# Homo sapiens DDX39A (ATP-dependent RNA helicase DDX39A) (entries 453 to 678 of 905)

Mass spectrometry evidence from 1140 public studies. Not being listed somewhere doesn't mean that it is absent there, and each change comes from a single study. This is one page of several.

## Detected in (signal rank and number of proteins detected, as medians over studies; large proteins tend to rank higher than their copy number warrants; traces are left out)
  testis; no. 1900 of 5700 (1 study)
  glioblastoma cells; no. 1900 of 5400 (4 studies, 1000 to 3800)
  pericytes; no. 2100 of 6500 (1 study)
  SK-N-SH cells; no. 1500 of 3300 (1 study)
  skin fibroblasts; no. 1700 of 4400 (7 studies, 1300 to 5300)
  HepG2 cells; no. 2100 of 6700 (17 studies, middle half 1600 to 2500)
  iPSC-derived astrocytes (Homo sapiens with JC polyomavirus); no. 2300 of 7600 (1 study)
  embryoid bodies; no. 2200 of 7200 (1 study)
  Patu-T cells; no. 1400 of 2800 (1 study)
  Caco-2 cells; no. 1800 of 4500 (5 studies, 1600 to 2300)
  induced hepatocytes; no. 2000 of 5900 (1 study)
  patient-derived tumoroids; no. 2200 of 6600 (1 study)
  N/TERT-1 keratinocytes; no. 2200 of 6900 (1 study)
  pericytes (Homo sapiens with Human immunodeficiency virus 1 with Severe acute respiratory syndrome coronavirus 2); no. 2200 of 6500 (1 study)
  Calu-3 cells (Homo sapiens with Severe acute respiratory syndrome coronavirus 2); no. 2300 of 7400 (4 studies, 940 to 3000)
  ChiPS4 cells; no. 1700 of 3900 (1 study)
  cardiac organoids; no. 1900 of 5200 (2 studies, 1900 to 2000)
  Huh7 cells (Homo sapiens with SARS coronavirus); no. 2200 of 6500 (1 study)
  A549 cells (Homo sapiens with Severe acute respiratory syndrome coronavirus 2); no. 1700 of 4100 (4 studies, 1100 to 2500)
  skin; no. 1600 of 3400 (7 studies, 240 to 3500)
  iPSC-derived cortical neurons; no. 2000 of 5500 (2 studies, 1200 to 2900)
  Capan-2 cells; no. 1300 of 2400 (3 studies, 1300 to 1800)
  AC16 cells (Homo sapiens with Severe acute respiratory syndrome coronavirus 2); no. 1800 of 4400 (1 study)
  primary hepatocytes; no. 2000 of 5400 (2 studies, 560 to 3400)
  intracellular in epithelial cells (Pseudomonas aeruginosa with Homo sapiens); no. 1800 of 4200 (1 study)
  neutrophils; no. 1700 of 3900 (2 studies, 1500 to 1900)
  ovarian tumor; no. 2300 of 7300 (3 studies, 1500 to 3200)
  double-positive cells; no. 2100 of 5800 (1 study)
  MKN cells; no. 1300 of 2200 (1 study)
  microglia; no. 2300 of 7200 (1 study)
  UPMD2 cells; no. 1600 of 3200 (1 study)
  pericytes (Homo sapiens with Severe acute respiratory syndrome coronavirus 2); no. 2200 of 6500 (1 study)
  metastatic tumor; no. 1300 of 2100 (1 study)
  monocyte-derived dendritic cells; no. 1300 of 2100 (1 study)
  neurons; no. 2100 of 5800 (1 study)
  colon organoids; no. 1900 of 4800 (2 studies, 1500 to 2400)
  placenta barrier model; no. 2300 of 7000 (1 study)
  iPSC-derived neural cells; no. 2500 of 8300 (1 study)
  iPSC-derived midbrain dopaminergic neurons; no. 2300 of 6800 (2 studies, 250 to 4400)
  HCT-15 cells; no. 2100 of 5900 (2 studies, 1700 to 2600)
  lung; no. 1900 of 4700 (5 studies, 630 to 2700)
  SQ20B cells; no. 1600 of 3200 (1 study)
  Hs 766T cells; no. 1300 of 2100 (1 study)
  fibroblasts; no. 2100 of 5700 (6 studies, 500 to 4200)
  HFF-1 cells (Homo sapiens with Human betaherpesvirus 5); no. 2000 of 5100 (1 study)
  iPSC-derived podocytes; no. 1700 of 3400 (1 study)
  ARPE-19 cells; no. 2300 of 6600 (2 studies, 460 to 4200)
  K029A cells; no. 2300 of 6600 (1 study)
  HPAC cells; no. 1400 of 2400 (3 studies, 1200 to 1700)
  aortic endothelial cells; no. 2300 of 6100 (2 studies, 2100 to 2400)
  Calu-3 cells; no. 2500 of 7400 (2 studies, 1900 to 3100)
  HGEK-16 gingival keratinocytes (Homo sapiens with Aggregatibacter actinomycetemcomitans); no. 1700 of 3300 (1 study)
  iPSC-derived macrophages; no. 1900 of 4500 (4 studies, 570 to 3100)
  peripheral blood leukocytes; no. 1800 of 4100 (1 study)
  RPTEC/TERT1 cells; no. 1700 of 3300 (2 studies, 1500 to 1900)
  OMM2.5 cells; no. 1700 of 3400 (1 study)
  intestinal epithelial cell monolayers; no. 2200 of 5500 (1 study)
  SW1710 cells; no. 1500 of 2500 (1 study)
  MD55A3 cells; no. 2600 of 7700 (1 study)
  AGS cells; no. 2100 of 5300 (3 studies, 1900 to 2200)
  kidney endothelial cells; no. 2700 of 8500 (1 study)
  medulla oblongata; no. 1600 of 2900 (1 study)
  JSQ-3 cells; no. 1700 of 3300 (1 study)
  Kasumi-1 cells; no. 1900 of 4200 (3 studies, 1300 to 2200)
  monocyte-derived mature dendritic cells (Homo sapiens with Human alphaherpesvirus 2); no. 1800 of 3900 (1 study)
  CFPAC-1 cells; no. 1400 of 2100 (1 study)
  SW1463 cells; no. 2800 of 8600 (1 study)
  Huh7 cells (Homo sapiens with Severe acute respiratory syndrome coronavirus 2); no. 2300 of 5900 (2 studies, 2200 to 2400)
  hTERT RPE-1 cells; no. 2500 of 7100 (3 studies, 1500 to 3400)
  THP-1 macrophages (Homo sapiens with Vaccinia virus); no. 2500 of 7200 (1 study)
  cultured breast cell line; no. 2500 of 6900 (1 study)
  iPSC-derived neuronal cells; no. 2600 of 7600 (1 study)
  heart; no. 1300 of 2000 (1 study)
  lung endothelial cells; no. 2800 of 8500 (1 study)
  dental pulp stem cells; no. 2000 of 4400 (1 study)
  Caco-2 cells (Homo sapiens with Severe acute respiratory syndrome coronavirus 2); no. 2200 of 5100 (4 studies, 1300 to 2300)
  myotubes; no. 2100 of 4800 (1 study)
  skin organoid epidermis; no. 2600 of 7100 (1 study)
  pluripotent stem cell-derived neurons; no. 2000 of 4100 (1 study)
  hESC-derived organoids; no. 2600 of 7200 (1 study)
  endothelial cells; no. 2000 of 4300 (1 study)
  HBLAK cells; no. 1500 of 2400 (1 study)
  spleen; no. 1800 of 3200 (1 study)
  teratoma; no. 1800 of 3400 (1 study)
  brainstem organoids; no. 1700 of 3000 (1 study)
  monocyte-derived mature dendritic cells (Homo sapiens with Human alphaherpesvirus 1); no. 2000 of 3900 (1 study)
  HGEK-16 gingival keratinocytes (Homo sapiens with Aggregatibacter aphrophilus with Aggregatibacter actinomycetemcomitans); no. 1800 of 3300 (1 study)
  HGEK-16 gingival keratinocytes; no. 1800 of 3100 (1 study)
  HPDE cells; no. 1600 of 2500 (1 study)
  neural stem cells; no. 2900 of 8400 (2 studies, 2600 to 3300)
  trophectoderm stem cells; no. 1800 of 3000 (1 study)
  metastatic pancreatic ductal adenocarcinoma tumor; no. 2700 of 7000 (1 study)
  SK-OV-3 cells; no. 2000 of 3900 (3 studies, 2000 to 2800)
  jejunal enterocytes; no. 2500 of 6200 (1 study)
  MEL202 R625G-DEG cells; no. 2900 of 7900 (1 study)
  kidney organoids; no. 1900 of 3500 (1 study)
  monocyte-derived mature dendritic cells; no. 2000 of 3900 (1 study)
  NCH82 cells; no. 1700 of 2600 (1 study)
  mature monocyte-derived dendritic cells (Homo sapiens with human herpesvirus 2); no. 2000 of 3800 (1 study)
  colon; no. 2200 of 4400 (3 studies, 950 to 2300)
  UPMM3 cells; no. 1900 of 3200 (1 study)
  HGEK-16 gingival keratinocytes (Homo sapiens with Aggregatibacter aphrophilus); no. 1900 of 3300 (1 study)
  breast; no. 2500 of 5900 (1 study)
  mesenchymal stem cells; no. 2800 of 6900 (2 studies, 2200 to 3300)
  Huh7 cells (Homo sapiens with MERS coronavirus); no. 2800 of 6900 (1 study)
  cardiac endothelial cells; no. 3100 of 8400 (1 study)
  3D bone model; no. 1900 of 3300 (1 study)
  brain organoids (Homo sapiens with Oropouche virus); no. 2500 of 5200 (1 study)
  OMM2.3 cells; no. 1900 of 3300 (1 study)
  epidermis of skin equivalent; no. 2100 of 3700 (1 study)
  amniotic fluid cells; no. 1800 of 2700 (1 study)
  ileum; no. 2000 of 3500 (1 study)
  lentoid bodies; no. 3200 of 8700 (1 study)
  lung adenocarcinoma cells; no. 2900 of 7100 (2 studies, 1800 to 4000)
  neural stem cell spheroids; no. 1800 of 2600 (1 study)
  esophagus; no. 2700 of 5900 (2 studies, 1700 to 3700)
  urothelial cells; no. 3000 of 7500 (1 study)
  QH cells; no. 2100 of 3500 (1 study)
  intrahepatic cholangiocarcinoma cell lines; no. 1800 of 2700 (1 study)
  podocytes; no. 1900 of 2900 (1 study)
  SCC61 cells; no. 2000 of 3300 (1 study)
  MCF7 and T47D cells; no. 3100 of 7400 (1 study)
  urothelial cells (Homo sapiens with BK polyomavirus); no. 3100 of 7500 (1 study)
  colon mucosa; no. 2400 of 4600 (2 studies)
  hCMEC/D3 cells; no. 2700 of 5500 (2 studies, 1400 to 4000)
  H226 cells; no. 2000 of 3100 (1 study)
  MRC-5 cells; no. 2500 of 4700 (2 studies, 1200 to 3800)
  bone marrow plasma cells; no. 2500 of 4900 (2 studies, 2500 to 2600)
  retinal pigment epithelium; no. 3100 of 7100 (1 study)
  jejunal enteroids; no. 3000 of 6700 (1 study)
  stem cell-derived islets; no. 2500 of 4700 (1 study)
  THP-1 cells (Homo sapiens with Mycobacterium marinum); no. 2000 of 3100 (1 study)
  breast tumor; no. 2300 of 3900 (4 studies, 1500 to 4300)
  SKOV3-IP1 cells; no. 2900 of 6300 (1 study)
  skin-derived mast cells; no. 2400 of 4100 (1 study)
  HEK293A cells; no. 2400 of 4400 (1 study)
  proximal tubular epithelial cells; no. 3000 of 6400 (1 study)
  pancreas; no. 2900 of 6200 (1 study)
  pancreatic islets; no. 3100 of 6900 (1 study)
  astrocytes (Homo sapiens with Human immunodeficiency virus 1 with Severe acute respiratory syndrome coronavirus 2); no. 2800 of 5600 (1 study)
  D283 Med cells; no. 3700 of 9600 (1 study)
  SK-N-SH cells (Homo sapiens with Severe acute respiratory syndrome coronavirus 2); no. 2600 of 4600 (1 study)
  differentiated neurons; no. 2100 of 3200 (1 study)
  cervical squamous cell carcinoma cells; no. 3000 of 6300 (1 study)
  KGN cells; no. 2600 of 4600 (2 studies, 2100 to 3100)
  liver endothelial cells; no. 3500 of 8400 (1 study)
  Expi293F cells; no. 2200 of 3400 (1 study)
  jejunal mucosa; no. 3100 of 6400 (1 study)
  stem cell-derived cerebral organoids; no. 2900 of 5600 (1 study)
  C3A cells; no. 2300 of 3400 (1 study)
  mature monocyte-derived dendritic cells (Homo sapiens with human herpesvirus 1); no. 2400 of 3800 (1 study)
  liver; no. 2700 of 4800 (13 studies, middle half 1200 to 3600)
  BeWo b30 cells; no. 2500 of 4000 (1 study)
  143B cells; no. 2600 of 4500 (1 study)
  iPSC-derived midbrain progenitor cells; no. 3200 of 6700 (1 study)
  BT-549 cells; no. 3000 of 5900 (4 studies, 1200 to 4000)
  granulosa cells; no. 2800 of 5200 (2 studies, 2700 to 3000)
  bronchial epithelial cells; no. 2900 of 5500 (1 study)
  HK-2 cells (Homo sapiens with Severe acute respiratory syndrome coronavirus 2); no. 2600 of 4300 (1 study)
  exocrine pancreas; no. 3300 of 6700 (1 study)
  ovarian clear cell carcinoma cells; no. 3100 of 6100 (1 study)
  NCI-H1568 cells; no. 3400 of 7200 (1 study)
  astrocytes (Homo sapiens with Severe acute respiratory syndrome coronavirus 2); no. 3000 of 5600 (1 study)
  foreskin fibroblasts; no. 2900 of 5100 (2 studies, 1700 to 4100)
  MRC-5 cells (Homo sapiens with Simian adenovirus Y25 with Severe acute respiratory syndrome coronavirus 2); no. 3100 of 5900 (1 study)
  pancreatic tumor; no. 3700 of 8200 (2 studies, 2300 to 5100)
  lung tumor; no. 3100 of 5700 (4 studies, 1900 to 3800)
  iPSC-derived myoblasts; no. 3100 of 5700 (1 study)
  dermal lymphatic endothelial cells; no. 2800 of 4600 (1 study)
  cortical organoids; no. 2900 of 4900 (4 studies, 1900 to 3300)
  bronchial epithelial cells (Homo sapiens with Severe acute respiratory syndrome-related coronavirus); no. 3100 of 5400 (1 study)
  organotypic epidermis; no. 3500 of 6700 (1 study)
  adrenal gland; no. 3400 of 6300 (3 studies, 1200 to 3600)
  transplanted colon organoids; no. 2900 of 4700 (1 study)
  dermal microvascular endothelial cells; no. 3500 of 6700 (2 studies, 2700 to 4300)
  iPSC-derived cardioids; no. 3000 of 4600 (1 study)
  hepatic stellate cells; no. 3500 of 6400 (1 study)
  blood outgrowth endothelial cells; no. 4000 of 8300 (1 study)
  oral squamous cell carcinoma; no. 3000 of 4600 (1 study)
  bronchial epithelial cells (Homo sapiens with Severe acute respiratory syndrome coronavirus 2); no. 3300 of 5400 (1 study)
  anterior lens capsule; no. 3400 of 5500 (1 study)
  gingival fibroblasts (Homo sapiens with Human alphaherpesvirus 1); no. 3400 of 5200 (1 study)
  articular chondrocytes; no. 4000 of 7200 (1 study)
  tumor; no. 3800 of 6200 (1 study)
  colon goblet cells; no. 3900 of 6800 (1 study)
  fibroblasts (Homo sapiens with Murine respirovirus); no. 4100 of 7300 (1 study)
  kidney cortex; no. 3900 of 6200 (1 study)
  exocrine pancreas parenchyma; no. 3800 of 5900 (1 study)
  mesangial cells; no. 4200 of 6800 (1 study)
  soleus muscle; no. 3900 of 5800 (1 study)
  thoracic aorta; no. 4200 of 6800 (1 study)
  HUVEC-CS cells; no. 4000 of 5900 (1 study)
  synovial membrane; no. 4400 of 7000 (1 study)
  kidney tubular epithelial cells; no. 5100 of 9200 (1 study)
  hippocampal graft (Homo sapiens with Mus musculus); no. 5200 of 7600 (1 study)

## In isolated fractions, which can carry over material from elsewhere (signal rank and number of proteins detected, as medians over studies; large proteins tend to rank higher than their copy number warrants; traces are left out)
  brain microvascular endothelial cells, extracellular vesicles; no. 93 of 2900 (1 study)
  AMO-1 cells, cell surface; no. 120 of 2600 (3 studies, 90 to 200)
  HD-MB03 cells, nucleus; no. 110 of 2200 (1 study)
  ARH-77 cells, cell surface; no. 120 of 2500 (1 study)
  SU-DHL-5 cells, chromatin; no. 160 of 3400 (1 study)
  BEL-1 cells, cell surface; no. 140 of 2300 (1 study)
  HEK293 cells, nucleoplasm; no. 190 of 4000 (1 study)
  RS4;11 cells, cell surface; no. 170 of 2600 (1 study)
  KOPN-8 cells, cell surface; no. 170 of 2100 (1 study)
  HEK293T cells, microsomes; no. 300 of 6400 (1 study)
  L363 cells, cell surface; no. 220 of 3000 (1 study)
  NCCIT cells, membranes; no. 240 of 3400 (1 study)
  EBV B lymphoblastoid cells, cell surface; no. 210 of 2700 (1 study)
  naive pluripotent stem cells, chromatin; no. 310 of 5600 (1 study)
  BV-173 cells, cell surface; no. 210 of 2500 (1 study)
  REH cells, nucleus; no. 160 of 1400 (1 study)
  H69AR cells, membranes; no. 130 of 830 (1 study)
  REH cells, cell surface; no. 240 of 2300 (1 study)
  RPMI 8226 cells, cell surface; no. 270 of 2900 (2 studies, 220 to 320)
  KBM-7 cells, chromatin; no. 290 of 3200 (1 study)
  PC-3 cells, extracellular vesicles; no. 320 of 3600 (1 study)
  HEK293F cells, nucleus; no. 390 of 5100 (1 study)
  LNCaP cells, extracellular vesicles; no. 350 of 3800 (1 study)
  pancreatic cancer cell lines, nucleus; no. 310 of 2800 (1 study)
  MM.1S cells, cell surface; no. 330 of 2900 (1 study)
  SEM cells, cell surface; no. 310 of 2400 (1 study)
  BLaER1 cells, chromatin; no. 440 of 4800 (1 study)
  coronary artery endothelial cells, nucleus; no. 220 of 1200 (1 study)
  HEK293 cells, chromatin; no. 440 of 4500 (1 study)
  HT-1197 cells, amyloid fraction; no. 250 of 1500 (1 study)
  U2OS cells, nucleus; no. 280 of 1600 (1 study)